# mRpL1 – Large ribosomal subunit protein uL1m in Drosophila melanogaster

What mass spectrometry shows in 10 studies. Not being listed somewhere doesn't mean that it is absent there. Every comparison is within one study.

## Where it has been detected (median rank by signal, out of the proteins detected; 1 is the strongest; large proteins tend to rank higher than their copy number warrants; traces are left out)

- flight muscle | #620 of 2200 (1 study)
- embryo | #920 of 1600 (1 study)
- prepupa | #2200 of 6900 (1 study)
- larva | #2200 of 5100 (2 studies, 1100 to 3300)
- whole body | #2600 of 4900 (2 studies, 1900 to 3300)
- testis | #3100 of 5700 (1 study)
- head | #3200 of 5800 (2 studies, 2900 to 3500)

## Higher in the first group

- heterozygous atg2 mutation vs mtDNA mutator alone — whole third instar Drosophila melanogaster larvae — 1.9x (n=4)
- heterozygous dilp1 mutation vs mtDNA mutator alone — whole third instar Drosophila melanogaster larvae — 1.8x (n=4)

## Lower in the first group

- POLγ exonuclease-deficient mtDNA mutator vs tamas wild-type control — whole third instar Drosophila melanogaster larvae — 1.9x (n=4)

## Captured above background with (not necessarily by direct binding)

- eIF4AIII-GFP pull-down vs GFP alone — anti-GFP pull-downs from ovaries of transgenic Drosophila melanogaster flies — quantified only in eIF4AIII (n=3)
- Vasa-GFP pull-down vs GFP alone — anti-GFP pull-downs from ovaries of transgenic Drosophila melanogaster flies — quantified only in Vasa (n=3)

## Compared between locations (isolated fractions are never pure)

- jump muscle vs flight muscle — Drosophila melanogaster — 2.6x lower (n=2)